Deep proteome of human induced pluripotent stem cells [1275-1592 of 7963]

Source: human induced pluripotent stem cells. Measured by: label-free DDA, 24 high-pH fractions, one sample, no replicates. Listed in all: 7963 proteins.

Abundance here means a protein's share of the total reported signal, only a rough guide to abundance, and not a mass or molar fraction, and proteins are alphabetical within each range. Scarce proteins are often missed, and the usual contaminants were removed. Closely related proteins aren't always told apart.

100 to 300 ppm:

| gene | name |
| --- | --- |
| AASDHPPT | L-aminoadipate-semialdehyde dehydrogenase-phosphopantetheinyl transferase |
| ABCF3 | ATP-binding cassette sub-family F member 3 |
| ACADVL | Very long-chain specific acyl-CoA dehydrogenase, mitochondrial |
| ACOT7 | Cytosolic acyl coenzyme A thioester hydrolase |
| ADD2 | Beta-adducin |
| AFG3L2 | Mitochondrial inner membrane m-AAA protease component AFG3L2 |
| AHSA1 | Activator of 90 kDa heat shock protein ATPase homolog 1 |
| AKAP1 | A-kinase anchor protein 1, mitochondrial |
| AKR7A2 | Aflatoxin B1 aldehyde reductase member 2 |
| ANAPC1 | Anaphase-promoting complex subunit 1 |
| ANK3 | Ankyrin-3 |
| ANKLE2 | Ankyrin repeat and LEM domain-containing protein 2 |
| ANKRD28 | Serine/threonine-protein phosphatase 6 regulatory ankyrin repeat subunit A |
| ANKS1A | Ankyrin repeat and SAM domain-containing protein 1A |
| ARG2 | Arginase-2, mitochondrial |
| ARHGDIA | Rho GDP-dissociation inhibitor 1 |
| ARHGEF2 | Rho guanine nucleotide exchange factor 2 |
| ARL3 | ADP-ribosylation factor-like protein 3 |
| ATAD3B | ATPase family AAA domain-containing protein 3B |
| ATP6V1B2 | V-type proton ATPase subunit B, brain isoform |
| ATP6V1E1 | V-type proton ATPase subunit E 1 |
| ATP6V1F | V-type proton ATPase subunit F |
| ATXN10 | Ataxin-10 |
| BTAF1 | TATA-binding protein-associated factor 172 |
| BZW2 | eIF5-mimic protein 1 |
| CAPNS1 | Calpain small subunit 1 |
| CAPRIN1 | Caprin-1 |
| CASK | Peripheral plasma membrane protein CASK |
| CDH3 | Cadherin-3 |
| CDK11A | Cyclin-dependent kinase 11A |
| CELF1 | CUGBP Elav-like family member 1 |
| CENPF | Centromere protein F |
| CHD1 | Chromodomain-helicase-DNA-binding protein 1 |
| CHD7 | Chromodomain-helicase-DNA-binding protein 7 |
| CHD8 | Chromodomain-helicase-DNA-binding protein 8 |
| CIP2A | Protein CIP2A |
| CLASP1 | CLIP-associating protein 1 |
| CMPK1 | UMP-CMP kinase |
| CORO1C | Coronin-1C |
| COX17 | Cytochrome c oxidase copper chaperone |
| CPD | Carboxypeptidase D |
| CPNE1 | Copine-1 |
| CPNE3 | Copine-3 |
| CPOX | Oxygen-dependent coproporphyrinogen-III oxidase, mitochondrial |
| CPSF7 | Cleavage and polyadenylation specificity factor subunit 7 |
| CPVL | Probable serine carboxypeptidase CPVL |
| CRABP2 | Cellular retinoic acid-binding protein 2 |
| CSNK1A1 | Casein kinase I isoform alpha |
| CSNK1E | Casein kinase I isoform epsilon |
| CSTF3 | Cleavage stimulation factor subunit 3 |
| CWC22 | Pre-mRNA-splicing factor CWC22 homolog |
| DBI | Acyl-CoA-binding protein |
| DBT | Lipoamide acyltransferase component of branched-chain alpha-keto acid dehydrogenase complex, mitochondrial |
| DCPS | m7GpppX diphosphatase |
| DCTN2 | Dynactin subunit 2 |
| DCTPP1 | dCTP pyrophosphatase 1 |
| DDAH2 | Putative hydrolase DDAH2 |
| DDX27 | Probable ATP-dependent RNA helicase DDX27 |
| DHTKD1 | 2-oxoadipate dehydrogenase complex component E1 |
| DHX57 | Putative ATP-dependent RNA helicase DHX57 |
| DIDO1 | Death-inducer obliterator 1 |
| DLG1 | Disks large homolog 1 |
| DLGAP5 | Disks large-associated protein 5 |
| DNAJB11 | DnaJ homolog subfamily B member 11 |
| DNAJC11 | DnaJ homolog subfamily C member 11 |
| DNPEP | Aspartyl aminopeptidase |
| DNPH1 | 5-hydroxymethyl-dUMP N-hydrolase |
| DNTTIP2 | Deoxynucleotidyltransferase terminal-interacting protein 2 |
| DOCK7 | Dedicator of cytokinesis protein 7 |
| DRG2 | Developmentally-regulated GTP-binding protein 2 |
| DST | Dystonin |
| ECI2 | Enoyl-CoA delta isomerase 2 |
| EEFSEC | Selenocysteine-specific elongation factor |
| EHMT1 | Histone-lysine N-methyltransferase EHMT1 |
| EIF3K | Eukaryotic translation initiation factor 3 subunit K |
| EIF4A2 | Eukaryotic initiation factor 4A-II |
| ELP1 | Elongator complex protein 1 |
| ENOPH1 | Enolase-phosphatase E1 |
| EPB41 | Protein 4.1 |
| ERCC6L | DNA excision repair protein ERCC-6-like |
| ERP29 | Endoplasmic reticulum resident protein 29 |
| EXOSC1 | Exosome complex component CSL4 |
| EXOSC4 | Exosome complex component RRP41 |
| EXOSC6 | Exosome complex component MTR3 |
| EXOSC7 | Exosome complex component RRP42 |
| FAM118B | Protein FAM118B |
| FANCD2 | Fanconi anemia group D2 protein |
| FKBP10 | Peptidyl-prolyl cis-trans isomerase FKBP10 |
| FKBP5 | Peptidyl-prolyl cis-trans isomerase FKBP5 |
| FLAD1 | FAD synthase |
| FLOT1 | Flotillin-1 |
| GCDH | Glutaryl-CoA dehydrogenase, mitochondrial |
| GEMIN4 | Gem nuclear organelle associated protein 4 |
| GIPC1 | PDZ domain-containing protein GIPC1 |
| GLOD4 | Glyoxalase domain-containing protein 4 |
| GLRX5 | Glutaredoxin-related protein 5, mitochondrial |
| GMPPB | Mannose-1-phosphate guanylyltransferase catalytic subunit beta |
| GNB1 | Guanine nucleotide-binding protein G(I)/G(S)/G(T) subunit beta-1 |
| GNPDA1 | Glucosamine-6-phosphate deaminase 1 |
| GPATCH4 | G patch domain-containing protein 4 |
| GPX8 | Probable glutathione peroxidase 8 |
| GRPEL1 | GrpE protein homolog 1, mitochondrial |
| GTF2E1 | General transcription factor IIE subunit 1 |
| GTF2E2 | Transcription initiation factor IIE subunit beta |
| GTPBP1 | GTP-binding protein 1 |
| H0YHG0 | DnaJ homolog subfamily C member 14 |
| HACD3 | Very-long-chain (3R)-3-hydroxyacyl-CoA dehydratase 3 |
| HAX1 | HCLS1-associated protein X-1 |
| HDGFL2 | Hepatoma-derived growth factor-related protein 2 |
| HDHD2 | Haloacid dehalogenase-like hydrolase domain-containing protein 2 |
| HDHD5 | Haloacid dehalogenase-like hydrolase domain-containing 5 |
| HERC2 | E3 ubiquitin-protein ligase HERC2 |
| HLA-A | HLA class I histocompatibility antigen, A alpha chain |
| HNRNPUL2 | Heterogeneous nuclear ribonucleoprotein U-like protein 2 |
| IGF2R | Cation-independent mannose-6-phosphate receptor |
| IK | Protein Red |
| INTS1 | Integrator complex subunit 1 |
| INTS4 | Integrator complex subunit 4 |
| JARID2 | Protein Jumonji |
| JMJD1C | Probable JmjC domain-containing histone demethylation protein 2C |
| KDM3B | Lysine-specific demethylase 3B |
| KIF2A | Kinesin-like protein KIF2A |
| KLC1 | Kinesin light chain 1 |
| KLHL7 | Kelch-like protein 7 |
| KNOP1 | Lysine-rich nucleolar protein 1 |
| LARS2 | Leucine--tRNA ligase, mitochondrial |
| LEMD3 | Inner nuclear membrane protein Man1 |
| LMAN2 | Vesicular integral-membrane protein VIP36 |
| LRRC40 | Leucine-rich repeat-containing protein 40 |
| LRRFIP1 | Leucine-rich repeat flightless-interacting protein 1 |
| LSM8 | U6 snRNA-associated Sm-like protein LSm8 |
| LTV1 | Protein LTV1 homolog |
| LUZP1 | Leucine zipper protein 1 |
| LYPLA2 | Acyl-protein thioesterase 2 |
| MAN2B1 | Lysosomal alpha-mannosidase |
| MAP2K1 | Dual specificity mitogen-activated protein kinase kinase 1 |
| MAP2K6 | Dual specificity mitogen-activated protein kinase kinase 6 |
| MAP7 | Ensconsin |
| MBD3 | Methyl-CpG binding domain protein 3 |
| MCCC2 | Methylcrotonoyl-CoA carboxylase beta chain, mitochondrial |
| MCFD2 | Multiple coagulation factor deficiency protein 2 |
| MED14 | Mediator of RNA polymerase II transcription subunit 14 |
| MFGE8 | Lactadherin |
| MID1IP1 | Mid1-interacting protein 1 |
| MIPEP | Mitochondrial intermediate peptidase |
| MLH1 | DNA mismatch repair protein Mlh1 |
| MORF4L1 | Mortality factor 4-like protein 1 |
| MRE11 | Double-strand break repair protein MRE11 |
| MRPL13 | Large ribosomal subunit protein uL13m |
| MRPL27 | Large ribosomal subunit protein bL27m |
| MRPL37 | Large ribosomal subunit protein mL37 |
| MRPL38 | Large ribosomal subunit protein mL38 |
| MRPL39 | Large ribosomal subunit protein mL39 |
| MRPL42 | Large ribosomal subunit protein mL42 |
| MRPL53 | Large ribosomal subunit protein mL53 |
| MRPS18B | Small ribosomal subunit protein mS40 |
| MRPS31 | Small ribosomal subunit protein mS31 |
| MRPS6 | Small ribosomal subunit protein bS6m |
| MTX2 | Metaxin-2 |
| MYO1C | Unconventional myosin-Ic |
| MYO6 | Unconventional myosin-VI |
| NANS | N-acetylneuraminate-9-phosphate synthase |
| NCAPG2 | Condensin-2 complex subunit G2 |
| NDUFA13 | NADH dehydrogenase [ubiquinone] 1 alpha subcomplex subunit 13 |
| NDUFV1 | NADH dehydrogenase [ubiquinone] flavoprotein 1, mitochondrial |
| NELFB | Negative elongation factor B |
| NES | Nestin |
| NHERF1 | Na(+)/H(+) exchange regulatory cofactor NHE-RF1 |
| NIP7 | 60S ribosome subunit biogenesis protein NIP7 homolog |
| NOL11 | Nucleolar protein 11 |
| NPLOC4 | Nuclear protein localization protein 4 homolog |
| NQO1 | NAD(P)H dehydrogenase [quinone] 1 |
| NSA2 | Ribosome biogenesis protein NSA2 homolog |
| NT5C | 5'(3')-deoxyribonucleotidase, cytosolic type |
| NT5C2 | Cytosolic purine 5'-nucleotidase |
| NUDCD1 | NudC domain-containing protein 1 |
| NUP153 | Nuclear pore complex protein Nup153 |
| NUP188 | Nucleoporin NUP188 |
| NUP50 | Nuclear pore complex protein Nup50 |
| NUP88 | Nuclear pore complex protein Nup88 |
| OGFOD1 | Prolyl 3-hydroxylase OGFOD1 |
| ORC3 | Origin recognition complex subunit 3 |
| OSBP | Oxysterol-binding protein 1 |
| PALM2AKAP2 | PALM2-AKAP2 fusion protein |
| PALS2 | Protein PALS2 |
| PARN | Poly(A)-specific ribonuclease PARN |
| PC | Pyruvate carboxylase, mitochondrial |
| PDIA5 | Protein disulfide-isomerase A5 |
| PDXK | Pyridoxal kinase |
| PGAM5 | Serine/threonine-protein phosphatase PGAM5, mitochondrial |
| PHF3 | PHD finger protein 3 |
| PIN1 | Peptidyl-prolyl cis-trans isomerase NIMA-interacting 1 |
| PITRM1 | Presequence protease, mitochondrial |
| PLD3 | 5'-3' exonuclease PLD3 |
| PLK1 | Serine/threonine-protein kinase PLK1 |
| PLOD1 | Procollagen-lysine,2-oxoglutarate 5-dioxygenase 1 |
| PLRG1 | Pleiotropic regulator 1 |
| PNO1 | RNA-binding protein PNO1 |
| POLDIP2 | Polymerase delta-interacting protein 2 |
| POLDIP3 | Polymerase delta-interacting protein 3 |
| POLR1A | DNA-directed RNA polymerase I subunit RPA1 |
| POLR1B | DNA-directed RNA polymerase I subunit RPA2 |
| POLR1C | DNA-directed RNA polymerases I and III subunit RPAC1 |
| POLRMT | DNA-directed RNA polymerase, mitochondrial |
| POP1 | Ribonucleases P/MRP protein subunit POP1 |
| PPFIA1 | Liprin-alpha-1 |
| PPIG | Peptidyl-prolyl cis-trans isomerase G |
| PPM1A | Protein phosphatase 1A |
| PPM1B | Protein phosphatase 1B |
| PPP1R8 | Nuclear inhibitor of protein phosphatase 1 |
| PPP2R5D | Serine/threonine-protein phosphatase 2A 56 kDa regulatory subunit delta isoform |
| PPP3CA | Protein phosphatase 3 catalytic subunit alpha |
| PPP4R3A | Serine/threonine-protein phosphatase 4 regulatory subunit 3A |
| PRIM1 | DNA primase small subunit |
| PRPSAP2 | Phosphoribosyl pyrophosphate synthase-associated protein 2 |
| PSMD10 | 26S proteasome non-ATPase regulatory subunit 10 |
| PTPN11 | Tyrosine-protein phosphatase non-receptor type 11 |
| PTPN12 | Tyrosine-protein phosphatase non-receptor type 12 |
| PTPN23 | Tyrosine-protein phosphatase non-receptor type 23 |
| PUM1 | Pumilio homolog 1 |
| PYGL | Glycogen phosphorylase, liver form |
| RAB2A | Ras-related protein Rab-2A |
| RAB3GAP1 | Rab3 GTPase-activating protein catalytic subunit |
| RAD50 | DNA repair protein RAD50 |
| RALGAPB | Ral GTPase-activating protein subunit beta |
| RALY | RNA-binding protein Raly |
| RANBP3 | Ran-binding protein 3 |
| RBM15 | RNA-binding protein 15 |
| RBM17 | Splicing factor 45 |
| RBM28 | RNA-binding protein 28 |
| RBPMS2 | RNA-binding protein with multiple splicing 2 |
| RCN2 | Reticulocalbin-2 |
| RELCH | RAB11-binding protein RELCH |
| RFC4 | Replication factor C subunit 4 |
| RIOX1 | Ribosomal oxygenase 1 |
| RNPEP | Aminopeptidase B |
| RPA1 | Replication protein A 70 kDa DNA-binding subunit |
| RPA2 | Replication protein A 32 kDa subunit |
| RPAP3 | RNA polymerase II-associated protein 3 |
| RPL22 | Large ribosomal subunit protein eL22 |
| RPL34 | Large ribosomal subunit protein eL34 |
| RPL7L1 | Ribosomal protein uL30-like |
| RPS5 | Small ribosomal subunit protein uS7 |
| RSU1 | Ras suppressor protein 1 |
| RTN3 | Reticulon-3 |
| S100A11 | Protein S100-A11 |
| SACM1L | Phosphatidylinositol-3-phosphatase SAC1 |
| SARS2 | Serine--tRNA ligase, mitochondrial |
| SCP2 | Sterol carrier protein 2 |
| SDF2L1 | Stromal cell-derived factor 2-like protein 1 |
| SDHB | Succinate dehydrogenase [ubiquinone] iron-sulfur subunit, mitochondrial |
| SEC11A | Signal peptidase complex catalytic subunit SEC11A |
| SEC24B | Protein transport protein Sec24B |
| SEC24C | Protein transport protein Sec24C |
| SEC24D | Protein transport protein Sec24D |
| SENP3 | Sentrin-specific protease 3 |
| SEPTIN10 | Septin-10 |
| SFXN1 | Sideroflexin-1 |
| SKIC3 | Superkiller complex protein 3 |
| SLC25A3 | Solute carrier family 25 member 3 |
| SLC4A7 | Sodium bicarbonate cotransporter 3 |
| SMAD4 | Mothers against decapentaplegic homolog 4 |
| SMARCB1 | SWI/SNF-related matrix-associated actin-dependent regulator of chromatin subfamily B member 1 |
| SMARCD2 | SWI/SNF-related matrix-associated actin-dependent regulator of chromatin subfamily D member 2 |
| SNRPB2 | U2 small nuclear ribonucleoprotein B'' |
| SNX12 | Sorting nexin-12 |
| SPC24 | Kinetochore protein Spc24 |
| SPOUT1 | 28S rRNA (uridine-N(3))-methyltransferase |
| SRP14 | Signal recognition particle 14 kDa protein |
| SRP54 | Signal recognition particle subunit SRP54 |
| SRSF2 | Serine/arginine-rich splicing factor 2 |
| ST13/ST13P4/ST13P5 | Hsc70-interacting protein |
| STRN3 | Striatin-3 |
| SUCLA2 | Succinate--CoA ligase [ADP-forming] subunit beta, mitochondrial |
| TBC1D4 | TBC1 domain family member 4 |
| TBCA | Tubulin-specific chaperone A |
| TBCE | Tubulin-specific chaperone E |
| THOC6 | THO complex subunit 6 |
| TIMM50 | Mitochondrial import inner membrane translocase subunit TIM50 |
| TMEM41B | Transmembrane protein 41B |
| TMEM97 | Sigma intracellular receptor 2 |
| TMX1 | Thioredoxin-related transmembrane protein 1 |
| TNIK | TRAF2 and NCK-interacting protein kinase |
| TOMM70 | Mitochondrial import receptor subunit TOM70 |
| TP53BP1 | TP53-binding protein 1 |
| TPM4 | Tropomyosin alpha-4 chain |
| TRIM25 | E3 ubiquitin/ISG15 ligase TRIM25 |
| TRMT1L | tRNA (guanine(27)-N(2))-dimethyltransferase |
| TRMT61A | tRNA (adenine(58)-N(1))-methyltransferase catalytic subunit TRMT61A |
| TTC1 | Tetratricopeptide repeat protein 1 |
| TTK | Dual specificity protein kinase TTK |
| TUBA4A | Tubulin alpha-4A chain |
| TXLNA | Alpha-taxilin |
| TXNL1 | Thioredoxin-like protein 1 |
| UBE2K | Ubiquitin-conjugating enzyme E2 K |
| UBE2V1 | Ubiquitin-conjugating enzyme E2 variant 1 |
| UBE3A | Ubiquitin-protein ligase E3A |
| UBE4B | Ubiquitin conjugation factor E4 B |
| UBR2 | E3 ubiquitin-protein ligase UBR2 |
| USP24 | Ubiquitin carboxyl-terminal hydrolase 24 |
| UTP15 | U3 small nucleolar RNA-associated protein 15 homolog |
| UTP6 | U3 small nucleolar RNA-associated protein 6 homolog |
| VBP1 | Prefoldin subunit 3 |
| VCPIP1 | Deubiquitinating protein VCPIP1 |
| VPS4A | Vacuolar protein sorting-associated protein 4A |
| WAPL | Wings apart-like protein homolog |
| WASHC4 | WASH complex subunit 4 |
| WDR46 | WD repeat-containing protein 46 |
| WDR5 | WD repeat-containing protein 5 |
| WDR75 | WD repeat-containing protein 75 |
| XAB2 | Pre-mRNA-splicing factor SYF1 |
| XPNPEP1 | Xaa-Pro aminopeptidase 1 |
| YBX3 | Y-box-binding protein 3 |
| YLPM1 | YLP motif-containing protein 1 |
| YTHDF3 | YTH domain-containing family protein 3 |
| ZNF423 | Zinc finger protein 423 |
| ZNF483 | Zinc finger protein 483 |
| ZNF638 | Zinc finger protein 638 |